TG 17:0_18:1_20:3

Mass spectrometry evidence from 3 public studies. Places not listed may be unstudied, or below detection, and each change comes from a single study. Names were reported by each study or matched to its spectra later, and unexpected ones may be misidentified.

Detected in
dedifferentiated liposarcoma cells (Homo sapiens)	1 study
mPDAC1 cells (Mus musculus)	1 study
pancreatic cancer cells (Mus musculus)	1 study
bone marrow-derived macrophages (Mus musculus)	1 study

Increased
bone marrow-derived macrophages from mice | LPS plus IFNγ vs untreated | 6x (n=4)

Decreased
KrasG12D; Trp53-null mouse pancreatic ductal adenocarcinoma cells (mPDAC1) cultured in RPMI-1640 | lipid-depleted vs lipid-replete serum, in RPMI | 4.9x (n=3)
KrasG12D; Trp53-null mouse pancreatic ductal adenocarcinoma cells (mPDAC1) cultured in TIFM | lipid-depleted vs lipid-replete serum, in TIFM | 19x (n=3)
KrasG12D; Trp53-null mouse pancreatic ductal adenocarcinoma cells (mPDAC1) cultured in TIFM supplemented with 1.149 mM arginine | lipid-depleted vs lipid-replete serum, in TIFM + arginine | 3.8x (n=3)